**Caenorhabditis elegans sax-7, Neuroglian**

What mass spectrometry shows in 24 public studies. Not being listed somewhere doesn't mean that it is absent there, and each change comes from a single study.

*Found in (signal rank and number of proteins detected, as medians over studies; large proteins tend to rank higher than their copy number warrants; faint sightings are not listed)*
- whole worm [no. 360 of 1400 (1 study)]
- young adult [no. 540 of 3000 (4 studies, 460 to 1100)]
- whole animal [no. 910 of 5000 (3 studies, 760 to 1000)]
- whole organism [no. 930 of 3800 (7 studies, 310 to 1600)]
- whole body [no. 1200 of 5100 (4 studies, 880 to 1300)]
- dauer larva [no. 1100 of 3100 (1 study)]
- gonad [no. 1100 of 2700 (1 study)]
- larva [no. 1500 of 3300 (1 study)]
- L4 larva [no. 1100 of 1700 (1 study)]
- adult worm [no. 1100 of 1900 (1 study)]

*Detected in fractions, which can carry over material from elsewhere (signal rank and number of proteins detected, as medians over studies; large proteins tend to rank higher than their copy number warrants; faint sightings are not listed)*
- whole-animal lysate, insoluble fraction [no. 620 of 2700 (1 study)]
- whole animal, polysomes [no. 720 of 2900 (1 study)]

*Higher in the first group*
- adult day 10 vs adult day 1, in single whole adult Caenorhabditis elegans worms: 2.1-fold (n=10)
- day 5 vs day 1 of adulthood, wild type, in whole adult C. elegans worms: 1.7-fold (n=4)
- day 15 vs day 1 of adulthood, wild type, in whole adult C. elegans worms: 1.8-fold (n=4)

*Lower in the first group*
- added Sip1 vs no added chaperone, in insoluble fraction of lysate from non-synchronized hsp-17 deletion Caenorhabditis elegans heated at 37 °C: 2.2-fold (n=4)

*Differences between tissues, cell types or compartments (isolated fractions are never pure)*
- gonad vs intestine, tissue pooled from five worms, in Caenorhabditis elegans: quantified only in gonad, 5 worms (n=4)